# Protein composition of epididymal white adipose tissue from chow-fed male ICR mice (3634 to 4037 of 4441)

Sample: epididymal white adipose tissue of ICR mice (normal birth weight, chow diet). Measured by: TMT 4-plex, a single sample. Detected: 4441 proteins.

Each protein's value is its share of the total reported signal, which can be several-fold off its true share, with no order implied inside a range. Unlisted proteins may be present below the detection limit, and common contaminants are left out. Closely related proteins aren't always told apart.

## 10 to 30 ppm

  Aak1
  Abca3
  Abcb10
  Abcb7
  Abcb8
  Abcg2
  Abhd6
  Acot8
  Acsbg2
  Acsf3
  Adap2
  Agpat1
  Aida
  Akr1c6
  Akr1e2
  Aldh18a1
  Aldh1b1
  Alg9
  Alkbh5
  Alpg
  Ampd2
  Angel2
  Ankle2
  Ankmy2
  Ankrd44
  Anks1a
  Apbb2
  Apoc4
  Apod
  Appl2
  Arglu1
  Arhgef6
  Armt1
  Arrb2
  Atg4a
  Atp6v0d2
  Atp8a1
  Aup1
  B4galnt1
  Babam1
  Bche
  Bdh1
  Bet1
  Bet1l
  Bid
  Bloc1s3
  Bnip2
  Bola2
  Btf3
  Btnl9
  C1qc
  Cabyr
  Cant1
  Card19
  Cbfb
  Ccdc127
  Ccdc43
  Ccdc51
  Ccz1
  Cd300lg
  Cd55
  Cd59a
  Cd5l
  Cfap52
  Cherp
  Cib1
  Clpx
  Cndp1
  Cnot7
  Cog1
  Cog2
  Col7a1
  Cops7b
  Coq5
  Cpne5/Cpne8/Cpne9
  Cpne8/Cpne5
  Cstf1
  Ctdspl
  Ctif
  Cttnbp2nl
  Cwc15
  Cyb5d2
  Cyba
  Cyp4a12a
  D17h6s53e
  Ddx20
  Ddx3x
  Dennd10
  Deptor
  Derl2
  Dhcr7
  Diablo
  Dis3
  Dmxl1
  Dnajb2
  Dnajc16
  Dnajc9
  Dnm1
  Dock8
  Dsp
  Dynlrb2
  Edem3
  Efl1
  Eif2b5
  Eif2d
  Eipr1
  Eloa
  Elp2
  Emc10
  Enpp2
  Ephb2/Ephb1
  Eps8
  Erbin
  Exoc2
  Exoc5
  Exosc2
  Exosc7
  Fadd
  Fam136a
  Fam241a
  Farp1
  Fcer1g
  Fdft1
  Fhod1
  Fkbp7
  Fmnl2
  Folr1
  FRRS1
  Fxr2
  Galc
  Galnt12
  Gatad2b
  Gbp5
  Gchfr
  Gdap2
  Gdpgp1
  Gla
  Gmpr
  Gnb4
  Gne
  Gpam
  Gpr180
  Gpr89
  Gpsm3
  Gpx8
  Grwd1
  Gsk3a
  H2-Ea
  H2ax
  Habp2
  Hbs1l
  Hdac2
  Hddc2
  Hebp2
  Hectd1
  Hectd3
  Hint3
  Hsd17b7
  Hspa1l
  Ik
  Ikbkb
  Ilf2
  Inppl1
  Ipo11
  Itgav
  Itgb4
  Itih3
  Itm2c
  Itpr2
  Izumo4
  Jpt2
  Kcmf1
  Kif2a
  Kng1
  Lamp1
  Ldlrap1
  Leprot
  Letmd1
  Lipg
  Lmf1
  Lnpep
  Lonp2
  Lrrc14
  Lztfl1
  Mad1l1
  Map1lc3b
  Mark3/Mark1
  Mboat1
  Mboat2
  Mboat7
  Mcmbp
  Mest
  Mfn1
  Micos13
  Micu2
  Mios
  Mlst8
  Mocs1
  Mpdz
  Mpeg1
  Mre11
  Mrpl1
  Mrpl11
  Mrpl18
  Mrpl3
  Mrpl44
  Mrpl46
  Mrpl47
  Mrpl49
  Mrpl9
  Mrps11
  Mrps23
  Mta1
  Mta3
  Mtfr1l
  Mtnd5
  Mvk
  Mxra8
  Mybbp1a
  Myo1g
  Myo5b
  Nap1l4
  Ncdn
  Ndufc2
  Nek7
  Nmi
  Nptn
  Nr3c1
  Ntmt1
  Nup214
  Nup58
  Ocrl
  Ophn1
  Osbpl8
  Oxnad1
  P01800, Ig heavy chain V-III region T957
  P18524, Ig heavy chain V region RF
  P3h3
  Pank1/Pank3
  Parp14
  Pcbd2
  Pcif1
  Pcnp
  Pdxp
  Pgm2l1
  Phf5a
  Pik3r4
  Pin1
  Pitpnc1
  Pkn2
  Pla2g7
  Plcl1
  Plek
  Pls1
  Plscr1
  Pltp
  Pmvk
  Pnkd
  Polr2c
  Ppcdc
  Ppm1h
  Ppp1r12c
  Ppp1r2
  Ppp2r5b
  Ppp4c
  Prc1
  Prkab1
  Prrc2c
  Psmd10
  Psme3ip1
  Ptpmt1
  Ptpre
  Pycr2
  Q8VE95, UPF0598 protein C8orf82 homolog
  Rab23
  Rab25
  Rab2b
  Rab30
  Rad21
  Rad50
  Rai14
  Rbm17
  Rbms1/Rbms3
  Rcc1
  Rcsd1
  Reep3
  Reep6
  Reps1
  Retreg3
  Ripk3
  Rnf149
  Rnf181
  Rnf213
  Rnf25
  Rufy3
  S100a8
  Sart3
  Sbf1
  Sco1
  Sdcbp
  Sdhaf2
  Sec14l1
  Sec14l2
  Selenoo
  Serpinb5
  Serpine2
  Serping1
  Setd2
  Sfr1
  Siglec1
  Slc25a19
  Slc25a46
  Slc27a2
  Slc2a5
  Slc30a7
  Slc35f2
  Slc35f6
  Slc44a1
  Smap
  Sms
  Snrpd1
  Snx17
  Snx18
  Snx8
  Spag7
  Spg7
  Sqstm1
  Srrm1
  Srrm2
  Ssu72
  Stard3nl
  Stat6
  Stk10
  Sumf1
  Surf1
  Synj1
  Tab1
  Taco1
  Tap1
  Tapt1
  Tars2
  Tax1bp1
  Tbc1d10b
  Tbc1d13
  Tbcel
  Tdrkh
  Tep1
  Thada
  Them4
  Thoc3
  Thtpa
  Thy1
  Timm17a
  Timm29
  Timmdc1
  Tmbim6
  Tmed1
  Tmem11
  Tmem120b
  Tmem143
  Tmem176b
  Tmod1
  Tmtc3
  Tnpo2
  Tor3a
  Tp53rkb
  Trappc2
  Trappc9
  Trim14
  Trmt5
  Trmt61a
  Trpv3
  Tspan15
  Tspan31
  Tubg2/Tubg1
  Txndc2
  Ube2e2/Ube2e1/Ube2e3
  Ube2r2
  Ube3c
  Ublcp1
  Upp1
  Usp25
  Usp39
  Vma22
  Vps16
  Vps18
  Vps33b
  Vps53
  Washc2
  Wbp11
  Wdr26
  Wdr41
  Wdr81
  Wdsub1/Wdr89
  Wipi1
  Xrcc6
  Yipf4
  Yme1l1
  Ypel5
  Zfand1
  Zfpl1
  Zfr
  Znrf2
  Zpbp2